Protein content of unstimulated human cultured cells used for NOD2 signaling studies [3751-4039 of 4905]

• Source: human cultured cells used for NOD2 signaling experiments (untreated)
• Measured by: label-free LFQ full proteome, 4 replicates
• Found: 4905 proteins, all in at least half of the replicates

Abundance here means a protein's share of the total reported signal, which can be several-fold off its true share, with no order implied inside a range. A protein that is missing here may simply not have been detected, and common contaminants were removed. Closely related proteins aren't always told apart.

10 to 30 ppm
symbol	description
BLOC1S2	Biogenesis of lysosome-related organelles complex 1 subunit 2
CCDC134	Coiled-coil domain-containing protein 134
CKAP2	Cytoskeleton-associated protein 2
DDB2	DNA damage-binding protein 2
DDX55	ATP-dependent RNA helicase DDX55
ENO2	Gamma-enolase
LPCAT3	Lysophospholipid acyltransferase 5
MAPKAPK2	MAP kinase-activated protein kinase 2
WIPI2	WD repeat domain phosphoinositide-interacting protein 2
ZNF516	Zinc finger protein 516

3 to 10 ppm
gene_name	description
ADA	Adenosine deaminase
ADAM17	Disintegrin and metalloproteinase domain-containing protein 17
ADO	2-aminoethanethiol dioxygenase
AGA	N(4)-(beta-N-acetylglucosaminyl)-L-asparaginase
AGAP2	Arf-GAP with GTPase, ANK repeat and PH domain-containing protein 2
AGMAT	Guanidino acid hydrolase, mitochondrial
ALG1	Chitobiosyldiphosphodolichol beta-mannosyltransferase
ALG2	Alpha-1,3/1,6-mannosyltransferase ALG2
AP1S2	AP-1 complex subunit sigma-2
APOBEC3B	DNA dC->dU-editing enzyme APOBEC-3B
ARHGAP30	Rho GTPase-activating protein 30
ARHGAP35	Rho GTPase-activating protein 35
ARMC10	Armadillo repeat-containing protein 10
ASF1B	Histone chaperone ASF1B
ATP2B1	Plasma membrane calcium-transporting ATPase 1
AURKA	Aurora kinase A
AZU1	Azurocidin
BAG1	BAG family molecular chaperone regulator 1
BCKDK	Branched-chain alpha-ketoacid dehydrogenase kinase
BCS1L	Mitochondrial chaperone BCS1
BLM	RecQ-like DNA helicase BLM
BLOC1S5	Biogenesis of lysosome-related organelles complex 1 subunit 5
BRAP	BRCA1-associated protein
BRD8	Bromodomain-containing protein 8
BRD9	Bromodomain-containing protein 9
BUB1B	Mitotic checkpoint serine/threonine-protein kinase BUB1 beta
CALCOCO2	Calcium-binding and coiled-coil domain-containing protein 2
CAMK2G	Calcium/calmodulin-dependent protein kinase type II subunit gamma
CASP2	Caspase-2
CASP9	Caspase-9
CBLL1	E3 ubiquitin-protein ligase Hakai
CBX4	E3 SUMO-protein ligase CBX4
CCDC86	Coiled-coil domain-containing protein 86
CCDC93	Coiled-coil domain-containing protein 93
CCDC97	Coiled-coil domain-containing protein 97
CCND3	G1/S-specific cyclin-D3
CD82	CD82 antigen
CDCA2	Cell division cycle-associated protein 2
CENPF	Centromere protein F
CEP97	Centrosomal protein of 97 kDa
CGREF1	Cell growth regulator with EF hand domain protein 1
CHD2	Chromodomain-helicase-DNA-binding protein 2
CHRAC1	Chromatin accessibility complex protein 1
CKS2	Cyclin-dependent kinases regulatory subunit 2
CMPK2	UMP-CMP kinase 2, mitochondrial
CNOT6L	CCR4-NOT transcription complex subunit 6-like
COA4	Cytochrome c oxidase assembly factor 4 homolog, mitochondrial
COG1	Conserved oligomeric Golgi complex subunit 1
COG8	Conserved oligomeric Golgi complex subunit 8
COL9A2	Collagen alpha-2(IX) chain
CST3	Cystatin-C
CSTF2T	Cleavage stimulation factor subunit 2 tau variant
CTNND1	Catenin delta-1
CUTC	Copper homeostasis protein cutC homolog
CYB5R4	Cytochrome b5 reductase 4
CYTH4	Cytohesin-4
DDX19A	ATP-dependent RNA helicase DDX19A
DDX49	Probable ATP-dependent RNA helicase DDX49
DECR2	Peroxisomal 2,4-dienoyl-CoA reductase [(3E)-enoyl-CoA-producing]
DERL2	Derlin-2
DLGAP4	Disks large-associated protein 4
DMAP1	DNA methyltransferase 1-associated protein 1
DNAAF4	Dynein axonemal assembly factor 4
DNASE2	Deoxyribonuclease-2-alpha
DOP1B	Protein DOP1B
DPH5	Diphthine methyl ester synthase
EDEM3	ER degradation-enhancing alpha-mannosidase-like protein 3
ELOVL5	Very long chain fatty acid elongase 5
ELP5	Elongator complex protein 5
ENG	Endoglin
EP400	E1A-binding protein p400
ERCC3	General transcription and DNA repair factor IIH helicase/translocase subunit XPB
ERGIC2	Endoplasmic reticulum-Golgi intermediate compartment protein 2
ERI1	3'-5' exoribonuclease 1
ERLEC1	Endoplasmic reticulum lectin 1
EVI2B	Protein EVI2B
EXO5	Exonuclease V
EZH2	Histone-lysine N-methyltransferase EZH2
F11R	Junctional adhesion molecule A
FANCD2	Fanconi anemia group D2 protein
FAR2	Fatty acyl-CoA reductase 2
FASTKD1	FAST kinase domain-containing protein 1, mitochondrial
FCGR2A/FCGR2C	Low affinity immunoglobulin gamma Fc region receptor II-a
FNBP4	Formin-binding protein 4
FXN	Frataxin, mitochondrial
GALK2	N-acetylgalactosamine kinase
GCC2	GRIP and coiled-coil domain-containing protein 2
GHITM	Growth hormone-inducible transmembrane protein
GINS2	DNA replication complex GINS protein PSF2
GNL3L	Guanine nucleotide-binding protein-like 3-like protein
GPAT4	Glycerol-3-phosphate acyltransferase 4
GPN1	GPN-loop GTPase 1
GRAMD4	GRAM domain-containing protein 4
GTF3C4	General transcription factor 3C polypeptide 4
HPF1	Histone PARylation factor 1
HSPE1-MOB4	10 kDa heat shock protein, mitochondrial
HVCN1	Voltage-gated hydrogen channel 1
IMP4	U3 small nucleolar ribonucleoprotein protein IMP4
IMPA2	Inositol monophosphatase 2
KDM2A	Lysine-specific demethylase 2A
KDM5C/KDM5D	Lysine-specific demethylase 5C
KIF13B	Kinesin-like protein KIF13B
KIF20A	Kinesin-like protein KIF20A
KIFBP	KIF-binding protein
KLC2	Kinesin light chain 2
LDLR	Low-density lipoprotein receptor
LMAN2L	VIP36-like protein
LRCH1	Leucine-rich repeat and calponin homology domain-containing protein 1
LRRC42	Leucine-rich repeat-containing protein 42
LRSAM1	E3 ubiquitin-protein ligase LRSAM1
LZTFL1	Leucine zipper transcription factor-like protein 1
MAP7D1	MAP7 domain-containing protein 1
MARCHF5	E3 ubiquitin-protein ligase MARCHF5
MAU2	MAU2 chromatid cohesion factor homolog
MAX	Protein max
MAZ	Myc-associated zinc finger protein
MBOAT7	Membrane-bound acylglycerophosphatidylinositol O-acyltransferase MBOAT7
MCAT	Malonyl-CoA-acyl carrier protein transacylase, mitochondrial
MCRIP1	Mapk-regulated corepressor-interacting protein 1
MED15	Mediator of RNA polymerase II transcription subunit 15
MED23	Mediator of RNA polymerase II transcription subunit 23
MIDEAS	Mitotic deacetylase-associated SANT domain protein
MKRN2	E3 ubiquitin-protein ligase makorin-2
MLH1	DNA mismatch repair protein Mlh1
MMTAG2	Multiple myeloma tumor-associated protein 2
MORC2	ATPase MORC2
MPC2	Mitochondrial pyruvate carrier 2
MRPL34	Large ribosomal subunit protein bL34m
MRPL40	Large ribosomal subunit protein mL40
MRPL48	Large ribosomal subunit protein mL48
MRPS10	Small ribosomal subunit protein uS10m
MRPS28	Small ribosomal subunit protein bS1m
MSRB2	Methionine-R-sulfoxide reductase B2, mitochondrial
MTFP1	Mitochondrial fission process protein 1
MTR	Methionine synthase
NAA35	N-alpha-acetyltransferase 35, NatC auxiliary subunit
NACC1	Nucleus accumbens-associated protein 1
NCOA2	Nuclear receptor coactivator 2
NFYB	Nuclear transcription factor Y subunit beta
NGLY1	Peptide-N(4)-(N-acetyl-beta-glucosaminyl)asparagine amidase
NLE1	Notchless protein homolog 1
NMNAT1	Nicotinamide/nicotinic acid mononucleotide adenylyltransferase 1
NMRAL1	NmrA-like family domain-containing protein 1
NPEPL1	Probable aminopeptidase NPEPL1
NSMCE2	E3 SUMO-protein ligase NSE2
NUB1	NEDD8 ultimate buster 1
OARD1	ADP-ribose glycohydrolase OARD1
OCRL	Inositol polyphosphate 5-phosphatase OCRL
ODR4	Protein odr-4 homolog
OGA	Protein O-GlcNAcase
ORC2	Origin recognition complex subunit 2
OSBPL9	Oxysterol-binding protein-related protein 9
OXSM	3-oxoacyl-[acyl-carrier-protein] synthase, mitochondrial
PAK1IP1	p21-activated protein kinase-interacting protein 1
PAN3	PAN2-PAN3 deadenylation complex subunit PAN3
PCCA	Propionyl-CoA carboxylase alpha chain, mitochondrial
PCCB	Propionyl-CoA carboxylase beta chain, mitochondrial
PCIF1	mRNA (2'-O-methyladenosine-N(6)-)-methyltransferase
PCLAF	PCNA-associated factor
PDPR	Pyruvate dehydrogenase phosphatase regulatory subunit, mitochondrial
PFKFB4	6-phosphofructo-2-kinase/fructose-2,6-bisphosphatase 4
PHF10	PHD finger protein 10
PHF14	PHD finger protein 14
PIK3CG	Phosphatidylinositol 4,5-bisphosphate 3-kinase catalytic subunit gamma isoform
PIKFYVE	1-phosphatidylinositol 3-phosphate 5-kinase
PINX1	PIN2/TERF1-interacting telomerase inhibitor 1
PIP4K2B	Phosphatidylinositol 5-phosphate 4-kinase type-2 beta
PLBD2	Putative phospholipase B-like 2
PLD4	5'-3' exonuclease PLD4
PLEKHA2	Pleckstrin homology domain-containing family A member 2
PLEKHF2	Pleckstrin homology domain-containing family F member 2
PLIN2	Perilipin-2
POLB	DNA polymerase beta
POLE3	DNA polymerase epsilon subunit 3
POLG	DNA polymerase subunit gamma-1
POLR2L	DNA-directed RNA polymerases I, II, and III subunit RPABC5
PPOX	Protoporphyrinogen oxidase
PPP2R5E	Serine/threonine-protein phosphatase 2A 56 kDa regulatory subunit epsilon isoform
PRCP	Lysosomal Pro-X carboxypeptidase
PRKAB1	5'-AMP-activated protein kinase subunit beta-1
PROS1	Vitamin K-dependent protein S
PRXL2A	Peroxiredoxin-like 2A
PSTPIP1	Proline-serine-threonine phosphatase-interacting protein 1
PTGR2	Prostaglandin reductase 2
QDPR	Dihydropteridine reductase
QPCTL	Glutaminyl-peptide cyclotransferase-like protein
RAB23	Ras-related protein Rab-23
RAB3D	Ras-related protein Rab-3D
RAB4A	Ras-related protein Rab-4A
RAB4B	Ras-related protein Rab-4B
RABGEF1	Rab5 GDP/GTP exchange factor
RAI1	Retinoic acid-induced protein 1
RAPGEF6	Rap guanine nucleotide exchange factor 6
RASSF2	Ras association domain-containing protein 2
RASSF4	Ras association domain-containing protein 4
RCHY1	RING finger and CHY zinc finger domain-containing protein 1
RFX5	DNA-binding protein RFX5
RGS19	Regulator of G-protein signaling 19
RHOT1	Mitochondrial Rho GTPase 1
RMC1	Regulator of MON1-CCZ1 complex
RMND5A	E3 ubiquitin-protein transferase RMND5A
RNF123	E3 ubiquitin-protein ligase RNF123
RSF1	Remodeling and spacing factor 1
RSRC1	Serine/Arginine-related protein 53
RSRC2	Arginine/serine-rich coiled-coil protein 2
RXRA	Retinoic acid receptor RXR-alpha
SAAL1	Protein SAAL1
SAMD9	Sterile alpha motif domain-containing protein 9
SAPCD2	Suppressor APC domain-containing protein 2
SCFD2	Sec1 family domain-containing protein 2
SDSL	Serine dehydratase-like
SELENOF	Selenoprotein F
SEPTIN5	Septin-5
SERF2	Small EDRK-rich factor 2
SH2D4A	SH2 domain-containing protein 4A
SHARPIN	Sharpin
SKP2	S-phase kinase-associated protein 2
SLC27A2	Long-chain fatty acid transport protein 2
SLC35E1	Solute carrier family 35 member E1
SMAD4	Mothers against decapentaplegic homolog 4
SMAD5/SMAD1	Mothers against decapentaplegic homolog 5
SNAPIN	SNARE-associated protein Snapin
SNX17	Sorting nexin-17
SNX8	Sorting nexin-8
SP3	Transcription factor Sp3
SPPL2A	Signal peptide peptidase-like 2A
SQLE	Squalene monooxygenase
SSNA1	Microtubule nucleation factor SSNA1
STBD1	Starch-binding domain-containing protein 1
STX17	Syntaxin-17
STX3	Syntaxin-3
SURF6	Surfeit locus protein 6
SYNE1	Nesprin-1
TBC1D10B	TBC1 domain family member 10B
TBC1D22A	TBC1 domain family member 22A
TBC1D23	TBC1 domain family member 23
TBC1D24	TBC1 domain family member 24
TIMM21	Mitochondrial import inner membrane translocase subunit Tim21
TLK2	Serine/threonine-protein kinase tousled-like 2
TMEM209	Transmembrane protein 209
TMEM256	Transmembrane protein 256
TMX4	Thioredoxin-related transmembrane protein 4
TNIP1	TNFAIP3-interacting protein 1
TOR1B	Torsin-1B
TOR2A	Torsin-2A
TRADD	Tumor necrosis factor receptor type 1-associated DEATH domain protein
TRAFD1	TRAF-type zinc finger domain-containing protein 1
TRAPPC1	Trafficking protein particle complex subunit 1
TREX1	Three-prime repair exonuclease 1
TRMT6	tRNA (adenine(58)-N(1))-methyltransferase non-catalytic subunit TRM6
TSSC4	U5 small nuclear ribonucleoprotein TSSC4
TTC9C	Tetratricopeptide repeat protein 9C
TXLNG	Gamma-taxilin
UBE2A	Ubiquitin-conjugating enzyme E2 A
UBE2H	Ubiquitin-conjugating enzyme E2 H
UBL7	Ubiquitin-like protein 7
UBR1	E3 ubiquitin-protein ligase UBR1
UIMC1	BRCA1-A complex subunit RAP80
UNK	RING finger protein unkempt homolog
UQCC1	Ubiquinol-cytochrome c reductase complex assembly factor 1
USP11	Ubiquitin carboxyl-terminal hydrolase 11
VKORC1L1	Vitamin K epoxide reductase complex subunit 1-like protein 1
VPS13D	Intermembrane lipid transfer protein VPS13D
VPS39	Vam6/Vps39-like protein
VPS51	Vacuolar protein sorting-associated protein 51 homolog
VRK3	Serine/threonine-protein kinase VRK3
WASHC3	WASH complex subunit 3
WDR76	WD repeat-containing protein 76
WWP2	NEDD4-like E3 ubiquitin-protein ligase WWP2
XPO6	Exportin-6
YIF1B	Protein YIF1B
YTHDF1	YTH domain-containing family protein 1
ZBTB7A	Zinc finger and BTB domain-containing protein 7A
ZC3H7A	Zinc finger CCCH domain-containing protein 7A
ZDHHC5	Palmitoyltransferase ZDHHC5
ZFYVE16	Zinc finger FYVE domain-containing protein 16
ZNF131	Zinc finger protein 131
ZNF143	Zinc finger protein 143
ZWILCH	Protein zwilch homolog